**Mus musculus Transient receptor potential cation channel subfamily M member 6 (Trpm6)**

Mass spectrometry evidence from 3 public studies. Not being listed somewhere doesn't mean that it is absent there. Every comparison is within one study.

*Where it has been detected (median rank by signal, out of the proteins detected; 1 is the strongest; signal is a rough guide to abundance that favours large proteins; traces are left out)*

- Th2 cells  #2400 of 7100 (1 study)
- cortical GFP-negative cells  #2000 of 4700 (1 study)
- colon epithelial cells  #5100 of 7700 (1 study)